== Bacteroides thetaiotaomicron Glutamate--tRNA ligase (gltX) [Q8A455] ==

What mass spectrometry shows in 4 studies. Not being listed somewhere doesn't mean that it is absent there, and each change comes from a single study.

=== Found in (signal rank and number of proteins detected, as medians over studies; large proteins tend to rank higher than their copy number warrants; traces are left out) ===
• cultured cells (Bacteroides thetaiotaomicron with Agathobacter rectalis) — rank 230 of 2000 (1 study)
• cultured cells — rank 330 of 1900 (4 studies, 210 to 350)

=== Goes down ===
• whole cells of Bacteroides thetaiotaomicron VPI-5482 | rokA deletion in ppGpp0 background vs ppGpp0 alone | 1.6-fold (n=6)